## HNRNPA0 – Heterogeneous nuclear ribonucleoprotein A0, Homo sapiens (entries 1 to 300 of 1200)

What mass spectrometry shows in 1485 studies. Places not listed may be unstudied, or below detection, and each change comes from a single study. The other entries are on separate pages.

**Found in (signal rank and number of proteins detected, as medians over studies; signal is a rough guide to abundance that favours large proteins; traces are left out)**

hematopoietic stem cells | rank 8 of 3500 (1 study)
imBMEP-A cells | rank 12 of 3500 (1 study)
Mast97 cells | rank 48 of 8700 (1 study)
neurons | rank 39 of 5800 (1 study)
LNCaP AI cells | rank 44 of 6700 (1 study)
MAST109 cells | rank 56 of 8700 (1 study)
double-positive cells | rank 47 of 5800 (1 study)
KCNR cells | rank 60 of 8700 (1 study)
kidney organoids | rank 47 of 3800 (2 studies, 21 to 73)
Huh7 xenograft tumor (Homo sapiens with Mus musculus) | rank 52 of 4400 (1 study)
iPSC-derived skeletal muscle cells | rank 33 of 1200 (1 study)
telencephalic organoids | rank 81 of 5900 (1 study)
H1792 cells | rank 59 of 2900 (1 study)
TIG-3 cells | rank 98 of 6700 (1 study)
triple-negative breast cancer cells | rank 65 of 2300 (1 study)
OV231 cells | rank 120 of 7200 (1 study)
medulloblastoma tumor | rank 140 of 8300 (1 study)
iPSC-derived endothelial cells | rank 130 of 6700 (1 study)
pluripotent stem cell-derived neurons | rank 100 of 4100 (1 study)
MUTZ-3 cells | rank 110 of 4200 (1 study)
neural progenitor cells | rank 130 of 5700 (5 studies, 60 to 720)
frontal lobe | rank 93 of 3000 (1 study)
iPSC-derived cardiac cells | rank 150 of 6800 (1 study)
BeWo b30 cells | rank 120 of 4000 (1 study)
Merkel cell carcinoma xenograft tumor (Homo sapiens with Mus musculus) | rank 190 of 11000 (1 study)
Panc 10.05 cells | rank 140 of 5500 (1 study)
cultured cancer cells | rank 170 of 8300 (1 study)
jejunal enteroids | rank 160 of 6700 (1 study)
medulloblastoma | rank 170 of 7700 (2 studies, 130 to 210)
iPSC-derived myoblasts | rank 140 of 5700 (1 study)
IMR-32 cells | rank 110 of 3200 (1 study)
A549-ACE2 cells (Homo sapiens with Severe acute respiratory syndrome-related coronavirus) | rank 150 of 5700 (1 study)
COR-L24 cells | rank 180 of 8500 (1 study)
RS4;11 cells | rank 150 of 5800 (1 study)
prostate tumor orthograft (Homo sapiens with Mus musculus) | rank 110 of 3000 (1 study)
jejunal enterocytes | rank 160 of 6200 (1 study)
1411H cells | rank 96 of 2100 (1 study)
Flp-In 293 cells | rank 200 of 7700 (1 study)
pancreatic cancer cells | rank 180 of 6300 (3 studies, 160 to 870)
OMM2.5 cells | rank 140 of 3400 (1 study)
SD-1 cells | rank 190 of 5700 (1 study)
SKM-1 cells | rank 190 of 6000 (1 study)
mammary epithelial and breast cancer cell lines | rank 160 of 4300 (1 study)
diffuse intrinsic pontine glioma cells | rank 130 of 2600 (1 study)
VCaP cells | rank 200 of 6300 (2 studies, 90 to 310)
peripheral blood leukemia cells | rank 190 of 5600 (3 studies, 180 to 210)
teratoma | rank 150 of 3400 (1 study)
Calu-3 cells | rank 220 of 7400 (2 studies, 140 to 300)
EOL-1 cells | rank 200 of 5900 (1 study)
EA.hy926 cells | rank 230 of 7900 (2 studies, 160 to 300)
PeTa cells | rank 160 of 3700 (1 study)
SW1990 cells | rank 220 of 7000 (1 study)
cerebral organoids | rank 200 of 5400 (9 studies, middle half 170 to 370)
LOUCY cells | rank 160 of 3600 (1 study)
pluripotent stem cells | rank 200 of 5600 (1 study)
OCI-AML3 cells | rank 180 of 4300 (3 studies, 48 to 350)
memory T cells | rank 200 of 5500 (1 study)
D283 Med cells | rank 270 of 9600 (1 study)
jejunal mucosa | rank 220 of 6400 (1 study)
A431/CCKBR cells | rank 170 of 3500 (1 study)
A549-ACE2 cells (Homo sapiens with Severe acute respiratory syndrome coronavirus 2) | rank 220 of 5700 (3 studies, 130 to 1500)
HPB-ALL cells | rank 160 of 3200 (1 study)
A549-ACE2 cells | rank 220 of 5700 (3 studies, 170 to 1500)
naive T cells | rank 210 of 5400 (1 study)
KARPAS-45 cells | rank 170 of 3400 (1 study)
293T cells (Homo sapiens with Severe acute respiratory syndrome coronavirus 2) | rank 250 of 7600 (1 study)
ME-1 cells | rank 220 of 5800 (1 study)
embryonic stem cells | rank 250 of 7100 (6 studies, 140 to 540)
WaGa cells (Homo sapiens with Merkel cell polyomavirus) | rank 190 of 4200 (1 study)
JeKo-1 cells | rank 220 of 5500 (1 study)
SIG-M5 cells | rank 230 of 5800 (1 study)
ML-2 cells | rank 230 of 5800 (1 study)
PLB-985 cells | rank 230 of 5900 (1 study)
MKL-1 cells (Homo sapiens with Merkel cell polyomavirus) | rank 190 of 3900 (1 study)
peripheral blood AML blasts | rank 220 of 5500 (1 study)
OVCAR-3 cells | rank 260 of 7300 (3 studies, 170 to 330)
P12-ICHIKAWA cells | rank 180 of 3300 (1 study)
mobilized peripheral blood CD34+ cells | rank 280 of 8300 (1 study)
SK-N-BE(2) cells (Homo sapiens with Human alphaherpesvirus 3) | rank 230 of 5600 (1 study)
OCI-AML5 cells | rank 240 of 5900 (1 study)
CD34+ hematopoietic stem/progenitor cells | rank 260 of 7000 (1 study)
MDA-MB-415 cells | rank 200 of 4000 (1 study)
MM6 cells | rank 250 of 5900 (1 study)
iPSC-derived cardioids | rank 220 of 4600 (1 study)
iPSC-derived podocytes | rank 190 of 3400 (1 study)
CuFi-5 cells | rank 200 of 3700 (1 study)
A549 cells (Homo sapiens with Influenza A virus) | rank 270 of 7100 (4 studies, 59 to 710)
SH-SY5Y cells | rank 270 of 7100 (16 studies, middle half 210 to 510)
NLF cells | rank 200 of 3600 (1 study)
H9 embryonic stem cells | rank 220 of 4600 (1 study)
neural stem cell spheroids | rank 170 of 2600 (1 study)
cortical plate | rank 170 of 2600 (1 study)
H460 cells | rank 230 of 4800 (2 studies, 220 to 240)
HD-MB03 cells | rank 220 of 4300 (2 studies, 170 to 280)
iPSC-derived cardiomyocyte differentiation culture | rank 220 of 4400 (1 study)
esophageal epithelium | rank 170 of 2500 (1 study)
PL-21 cells | rank 260 of 5700 (1 study)
293T cells | rank 250 of 5400 (2 studies, 240 to 260)
KG-1a cells | rank 270 of 6000 (1 study)
HCC1937 cells | rank 220 of 4100 (1 study)
hCMEC/D3 cells | rank 260 of 5500 (2 studies, 220 to 300)
OCI-AML2 cells | rank 250 of 5200 (2 studies, 220 to 280)
DAOY cells | rank 270 of 5900 (2 studies, 64 to 470)
HMC3 cells | rank 320 of 8100 (2 studies, 130 to 510)
SU.86.86 cells | rank 320 of 7900 (1 study)
SK-N-BE(2)-C cells | rank 240 of 4700 (1 study)
CD34+ bone marrow cells | rank 230 of 4100 (1 study)
SK-N-SH cells | rank 200 of 3300 (1 study)
iPSC-derived neurons | rank 290 of 6800 (6 studies, 130 to 1100)
SW48 cells | rank 210 of 3400 (1 study)
valve interstitial cells | rank 310 of 7600 (1 study)
UT-7 cells | rank 280 of 5900 (1 study)
LN-229 cells | rank 160 of 2000 (2 studies, 100 to 220)
HEK293T cells (Homo sapiens with Severe acute respiratory syndrome coronavirus 2) | rank 260 of 5200 (1 study)
PEER cells | rank 210 of 3400 (1 study)
Calu-3 cells (Homo sapiens with Severe acute respiratory syndrome coronavirus 2) | rank 320 of 7400 (4 studies, 210 to 1400)
1321N1 cells | rank 380 of 11000 (1 study)
patient-derived glioblastoma cells | rank 240 of 4100 (1 study)
ALL-SIL cells | rank 210 of 3300 (1 study)
Ishikawa cells | rank 270 of 5400 (2 studies, 100 to 450)
KM12 cells | rank 280 of 5500 (2 studies, 120 to 440)
WM239A cells | rank 320 of 7200 (1 study)
HEL92.1.7 cells | rank 290 of 5800 (1 study)
HMy2.C1R cells | rank 330 of 7700 (1 study)
SEM cells | rank 340 of 8100 (1 study)
induced pluripotent stem cells | rank 320 of 7000 (20 studies, middle half 260 to 450)
naive B cells | rank 220 of 3300 (2 studies, 150 to 290)
AC16 cells (Homo sapiens with Severe acute respiratory syndrome coronavirus 2) | rank 260 of 4400 (1 study)
H1688 cells | rank 180 of 2200 (1 study)
KYSE-270 cells | rank 350 of 8300 (1 study)
CCRF-CEM cells | rank 230 of 3600 (1 study)
HFF-1 cells (Homo sapiens with Monkeypox virus) | rank 210 of 3000 (1 study)
lung airway cells | rank 150 of 1500 (1 study)
lentoid bodies | rank 370 of 8700 (1 study)
MelJuSo cells | rank 280 of 5000 (2 studies, 260 to 300)
Ramos cells | rank 270 of 4500 (5 studies, 220 to 1500)
Mono-Mac-6 cells | rank 310 of 6000 (1 study)
trophectoderm-like cells | rank 370 of 8600 (1 study)
HSB-2 cells | rank 230 of 3300 (1 study)
pancreatic duct-like organoids | rank 290 of 5200 (2 studies, 170 to 400)
cortical neurons | rank 180 of 2200 (1 study)
embryoid bodies | rank 340 of 7200 (1 study)
cardiac organoids | rank 290 of 5200 (2 studies, 230 to 350)
stem cell-derived cerebral organoids | rank 300 of 5600 (1 study)
enteroids | rank 320 of 6300 (1 study)
Huh7 cells (Homo sapiens with Severe acute respiratory syndrome coronavirus 2) | rank 310 of 5900 (2 studies, 220 to 400)
BJ fibroblasts | rank 200 of 2500 (1 study)
leukemic stem/progenitor cells | rank 360 of 7800 (1 study)
PEO1 cells | rank 320 of 6300 (1 study)
KM12L4a cells | rank 310 of 5600 (1 study)
U-937 cells | rank 290 of 4900 (7 studies, 76 to 530)
neural stem cells | rank 380 of 8400 (2 studies, 280 to 480)
SUP-T1 cells | rank 210 of 2700 (2 studies, 160 to 270)
LGG275 astrocytoma cells | rank 300 of 5300 (1 study)
A-498 cells | rank 310 of 5300 (2 studies, 180 to 430)
SK-N-SH cells (Homo sapiens with Japanese encephalitis virus) | rank 240 of 3200 (1 study)
skeletal muscle organoids | rank 130 of 920 (1 study)
lymphoma cell lines | rank 400 of 9100 (1 study)
hESC-derived organoids | rank 360 of 7200 (1 study)
KG-1 cells | rank 330 of 6000 (1 study)
SK-N-SH cells (Homo sapiens with Severe acute respiratory syndrome coronavirus 2) | rank 290 of 4600 (1 study)
LS180 cells | rank 440 of 11000 (1 study)
A375R cells | rank 320 of 5600 (1 study)
iPSC-derived neural cells | rank 390 of 8300 (1 study)
NB4 cells | rank 300 of 4900 (2 studies)
NBL-S cells | rank 270 of 3900 (1 study)
SK-MEL-147 cells | rank 380 of 8000 (1 study)
MEG-01 cells | rank 370 of 7300 (2 studies, 300 to 440)
LM3 cells | rank 310 of 5300 (1 study)
HSC-6 cells | rank 250 of 3200 (1 study)
PC-3 and PC-3M cells | rank 220 of 2600 (1 study)
SKOV3-IP1 cells | rank 350 of 6300 (1 study)
PNT1A cells | rank 320 of 5300 (1 study)
HEK293 cells | rank 320 of 5400 (53 studies, middle half 250 to 540)
brain organoids (Homo sapiens with Oropouche virus) | rank 320 of 5200 (1 study)
ChiPS4 cells | rank 280 of 3900 (1 study)
differentiated SH-SY5Y cells | rank 160 of 1300 (1 study)
SK-N-SH cells (Homo sapiens with West Nile virus) | rank 260 of 3200 (1 study)
OPM-2 cells | rank 410 of 8100 (1 study)
prostate cancer cells | rank 380 of 7100 (3 studies, 350 to 400)
SiHa cells (Homo sapiens with Human papillomavirus type 16) | rank 280 of 3900 (1 study)
OV81.2 cells | rank 390 of 7200 (1 study)
KMS-34 cells | rank 310 of 4700 (1 study)
A2780 cells | rank 360 of 6100 (4 studies, 260 to 870)
SW620 cells | rank 320 of 5000 (6 studies, 210 to 440)
LUHMES cells | rank 320 of 4700 (2 studies, 280 to 350)
LP-1 cells | rank 420 of 8100 (1 study)
Huh7 cells | rank 370 of 6500 (14 studies, middle half 280 to 530)
22Rv1 cells | rank 330 of 5100 (9 studies, middle half 220 to 410)
RD cells | rank 410 of 7700 (2 studies, 390 to 420)
brainstem organoids | rank 250 of 3000 (1 study)
bone marrow leukemic blasts | rank 220 of 2200 (1 study)
HEK293 Flp-In cells | rank 430 of 8400 (1 study)
SaOS-2 cells | rank 340 of 5400 (2 studies, 150 to 540)
LPS141 cells | rank 380 of 6600 (1 study)
cytotrophoblast progenitor cells | rank 250 of 2900 (1 study)
MOLT-16 cells | rank 280 of 3400 (1 study)
MD55A3 cells | rank 420 of 7700 (1 study)
lung alveoli | rank 200 of 1700 (1 study)
Huh7 cells (Homo sapiens with SARS coronavirus) | rank 390 of 6500 (1 study)
low-density neutrophils | rank 280 of 3200 (1 study)
QBI-293 cells | rank 400 of 7000 (1 study)
Expi293F cells | rank 280 of 3400 (1 study)
Jurkat cells | rank 340 of 5000 (20 studies, middle half 220 to 440)
SK-N-BE(2) cells | rank 390 of 6600 (2 studies, 210 to 580)
SK-MEL-2 cells | rank 390 of 6600 (1 study)
dermal lymphatic endothelial cells | rank 330 of 4600 (1 study)
gastric cancer cell lines | rank 420 of 7500 (1 study)
RMG-1 cells | rank 250 of 2500 (1 study)
metastatic pancreatic ductal adenocarcinoma tumor | rank 410 of 7000 (1 study)
AML blasts | rank 370 of 5800 (2 studies, 270 to 480)
bone marrow | rank 310 of 3800 (2 studies, 280 to 330)
H4 cells | rank 350 of 5100 (1 study)
MIA PaCa-2 cells | rank 360 of 5100 (13 studies, middle half 240 to 600)
BE(2)-C cells | rank 380 of 5400 (2 studies, 300 to 460)
ACH-3P cells | rank 260 of 2600 (1 study)
U1 cells (Homo sapiens with Human immunodeficiency virus 1) | rank 420 of 6400 (1 study)
NALM-6 cells | rank 480 of 8100 (1 study)
A375 cells | rank 400 of 5600 (16 studies, middle half 160 to 460)
NCH82 cells | rank 270 of 2600 (1 study)
cardiac microtissue | rank 300 of 3300 (1 study)
NCI-H660 cells | rank 520 of 9500 (1 study)
neural retina | rank 150 of 810 (1 study)
glioma stem cells | rank 450 of 7000 (3 studies, 270 to 480)
chronic lymphocytic leukemia cells | rank 330 of 3800 (3 studies, 200 to 430)
NCI-H1975 cells | rank 400 of 5500 (2 studies, 380 to 420)
mature scar | rank 200 of 1400 (1 study)
regulatory T cells | rank 300 of 3100 (1 study)
PSN1 cells | rank 510 of 8900 (1 study)
SW480 cells | rank 440 of 6500 (9 studies, middle half 300 to 650)
NCI-H23 cells | rank 400 of 5400 (2 studies, 180 to 620)
Ewing sarcoma cells | rank 460 of 7300 (1 study)
thymus | rank 300 of 3100 (1 study)
A549 cells (Homo sapiens with Influenza B virus) | rank 400 of 5300 (1 study)
Huh-7 Lunet cells | rank 280 of 2700 (1 study)
MOLT-4 cells | rank 410 of 5600 (2 studies, 100 to 720)
HEK293T cells | rank 390 of 5100 (48 studies, middle half 260 to 640)
PL45 cells | rank 270 of 2500 (1 study)
cancer cell lines | rank 460 of 6900 (2 studies, 92 to 830)
HT-1080 cells | rank 390 of 5000 (5 studies, 24 to 830)
iPSC-derived cardiomyocytes | rank 380 of 4600 (8 studies, middle half 250 to 720)
OE33 cells | rank 380 of 4600 (2 studies, 360 to 400)
HAP1 cells | rank 470 of 7000 (12 studies, middle half 380 to 640)
CD4+ T cells | rank 410 of 5200 (4 studies, 290 to 500)
melanoma tumor | rank 300 of 2700 (1 study)
conventional CD4+ T cells | rank 310 of 3000 (1 study)
THP-1 cells (Homo sapiens with Semliki Forest virus) | rank 400 of 4900 (1 study)
DLD-1 cells | rank 350 of 3800 (9 studies, middle half 270 to 520)
MOLM-13 cells | rank 400 of 4800 (4 studies, 280 to 470)
endometrium | rank 360 of 4000 (1 study)
ECRF24 cells | rank 330 of 3300 (1 study)
H1975 cells | rank 310 of 3000 (1 study)
hippocampal graft (Homo sapiens with Mus musculus) | rank 500 of 7600 (1 study)
mature monocyte-derived dendritic cells (Homo sapiens with human herpesvirus 1) | rank 350 of 3800 (1 study)
peripheral blood mononuclear cells | rank 440 of 5900 (5 studies, 360 to 1500)
BT-20 cells | rank 450 of 6000 (2 studies, 240 to 650)
induced neurons | rank 440 of 5900 (5 studies, 170 to 710)
CHME3 cells | rank 350 of 3800 (1 study)
iPSC-derived neural stem cells (Homo sapiens with Zika virus) | rank 220 of 1500 (1 study)
HPAC cells | rank 280 of 2400 (3 studies, 140 to 300)
HPDE cells | rank 290 of 2500 (1 study)
monocytes (Homo sapiens with Zika virus) | rank 310 of 2800 (1 study)
iPSC-derived dopaminergic neurons | rank 550 of 8800 (1 study)
U251 cells | rank 440 of 5400 (3 studies, 350 to 4600)
AsPC-1 cells | rank 380 of 4000 (3 studies, 360 to 940)
T-REx-293 cells | rank 500 of 7100 (2 studies, 200 to 800)
HEK293T cells (Homo sapiens with Human immunodeficiency virus 2) | rank 170 of 820 (1 study)
B-ALL cells | rank 250 of 1800 (1 study)
aortic endothelial cells | rank 470 of 6100 (2 studies, 320 to 610)
TT cells | rank 540 of 8100 (1 study)
CHLA-266 cells | rank 320 of 2700 (1 study)
ventricular zone | rank 310 of 2600 (1 study)
skin-derived mast cells | rank 390 of 4100 (1 study)
HepG2 cells | rank 470 of 6000 (20 studies, middle half 370 to 720)
peripheral blood leukocytes | rank 390 of 4100 (1 study)
SET-2 cells | rank 470 of 5900 (1 study)
BLM cells | rank 540 of 7700 (1 study)
HFF-1 cells (Homo sapiens with Human betaherpesvirus 5) | rank 440 of 5100 (1 study)
cortical organoids | rank 430 of 4800 (5 studies, 260 to 1400)
Caco-2 cells (Homo sapiens with Severe acute respiratory syndrome coronavirus 2) | rank 440 of 5100 (4 studies, 300 to 1200)
BT12 cells | rank 300 of 2400 (1 study)
HCT116 cells | rank 440 of 5100 (34 studies, middle half 320 to 610)
CD4+CCR6+ T cells | rank 440 of 5000 (1 study)
SCC-25 cells | rank 360 of 3300 (1 study)
KM12C cells | rank 520 of 6800 (1 study)
N/TERT keratinocytes | rank 430 of 4700 (1 study)
amniotic fluid cells | rank 330 of 2700 (1 study)
C-28/I2 cells | rank 390 of 3800 (1 study)
CD3+ T cells | rank 350 of 3100 (1 study)
Huh7 cells (Homo sapiens with MERS coronavirus) | rank 530 of 6900 (1 study)
epidermis of skin equivalent | rank 390 of 3700 (1 study)
NCI-H2030 cells | rank 480 of 5600 (2 studies, 470 to 480)
hTERT RPE-1 cells | rank 540 of 7100 (3 studies, 270 to 1900)
skin tumor | rank 380 of 3500 (2 studies, 280 to 490)
JSQ-3 cells | rank 370 of 3300 (1 study)
SUIT-2 cells | rank 310 of 2300 (2 studies, 310 to 320)
Caki-2 cells | rank 370 of 3300 (1 study)
brain endothelial cells | rank 610 of 8500 (1 study)
monocyte-derived mature dendritic cells (Homo sapiens with Human alphaherpesvirus 1) | rank 410 of 3900 (1 study)
colorectal adenoma | rank 480 of 5200 (2 studies, 360 to 590)